== Polar metabolites in blood plasma of adult male C57BL/6 mice on chow, negative-ion LC-MS ==

EDTA plasma was drawn by retro-orbital bleeding from male C57BL/6 mice aged 24 to 28 weeks and kept on standard chow. Blood was taken on separate days at three times of day after a four-hour fast. An automated methyl tert-butyl ether liquid-liquid extraction split each sample into lipid, polar and protein fractions. The polar fraction was profiled by LC-MS in negative ion mode.

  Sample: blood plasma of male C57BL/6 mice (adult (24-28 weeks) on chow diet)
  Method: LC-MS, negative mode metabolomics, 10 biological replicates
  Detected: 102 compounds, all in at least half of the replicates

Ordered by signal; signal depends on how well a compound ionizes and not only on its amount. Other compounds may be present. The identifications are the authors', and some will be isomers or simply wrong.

1. Citric acid
2. Glyceraldehyde or Lactic acid
3. Palmitic acid
4. 3-Hydroxybutyric acid
5. Stearic acid
6. Malic acid
7. 2-Hydroxybutyric acid
8. 2-Hydroxy-3-methylbutyric acid
9. Glucose
10. Leucine
11. Erythronolactone
12. Pyruvic acid
13. Oleic acid
14. Methyl acetoacetate
15. 2-Oxoglutaric acid
16. cis-Aconitic acid
17. Galactonic acid
18. Glycolic acid
19. Palmitoleic acid
20. Oxalic acid
21. Taurine
22. Valine
23. Leucic acid
24. Glutamine
25. Tyrosine
26. Phenylalanine
27. Indoxyl sulfate
28. 3-Hydroxyisovaleric acid
29. Glyceric acid
30. Tryptophan
31. Citramalic acid
32. N-Acetylleucine
33. Ribonolactone
34. 2-Oxobutanoic acid
35. 3-Hydroxy-3-methylglutaric acid
36. Alanine
37. Deoxyuridine
38. Galacturonic acid
39. Methionine
40. Malonic acid
41. Pantothenic acid
42. Docosahexaenoic acid
43. Hydroxypyruvic acid
44. Methylsuccinic acid
45. 2-Phosphoglyceric acid
46. N-Acetylglutamine
47. Arachidonic acid
48. Threonine
49. Proline
50. Mesoxalic acid
51. Glycerol 3-phosphate
52. N-Acetyltaurine
53. N6-Methyllysine
54. Serine
55. 1-Methylxanthine
56. EPA
57. Fumaric acid
58. Ribose
59. Arachidic acid
60. Lysine
61. N-Methylglutamic acid
62. Aminoadipic acid
63. Glycine
64. Glutamyl-alanine
65. Methyl glucoside
66. Orotic acid
67. N-Acetylvaline
68. Glyoxylic acid
69. Xylitol
70. Hydroxyphenyllactic acid
71. Arginine
72. Citrulline
73. Histidine
74. Uridine
75. Galactaric acid
76. N-Formylmethionine
77. N-Acetylasparagine
78. 3-(2-Hydroxyphenyl)propanoic acid
79. Gluconolactone
80. Ribose 5-phosphate
81. Cystine
82. 5-Hydroxytryptophan
83. N-Acetylornithine
84. Galactitol
85. Cysteinesulfinic acid
86. Cytidine
87. 3-Nitrotyrosine
88. N-Glycolylneuraminic acid
89. Guanine
90. Mandelic acid
91. Allantoic acid
92. 2-Aminobutyric acid
93. 4-Pyridoxic acid
94. Pyridoxal
95. N6-Acetyllysine
96. Glucose 6-phosphate
97. Cysteic acid
98. Guanidinosuccinic acid
99. Leucyl-Alanine
100. UDP
101. 4-Hydroxycinnamic acid
102. ADP-ribose

Organic acids of central carbon metabolism dominate the top of the list: citrate, lactate (not distinguished from glyceraldehyde), malate and pyruvate, along with the ketone body 3-hydroxybutyrate and free palmitic and stearic acids. The ranking reflects signal intensity, and that depends strongly on how well each compound ionizes in negative mode. Glucose therefore sits lower than its high plasma concentration would suggest.